# Bifunctional purine biosynthesis protein PurH (purH), Mycolicibacterium smegmatis [MSMEG_5515]

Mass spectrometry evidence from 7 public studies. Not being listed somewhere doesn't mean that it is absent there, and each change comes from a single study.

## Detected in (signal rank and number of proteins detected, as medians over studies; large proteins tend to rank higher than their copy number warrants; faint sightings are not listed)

• cultured cells | no. 220 of 3200 (6 studies, 120 to 900)

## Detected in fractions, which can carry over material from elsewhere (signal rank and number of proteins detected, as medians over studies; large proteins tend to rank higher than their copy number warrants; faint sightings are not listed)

• cultured cells, soluble fraction | no. 120 of 1600 (1 study)
• cultured cells, ribosomes | no. 480 of 3100 (1 study)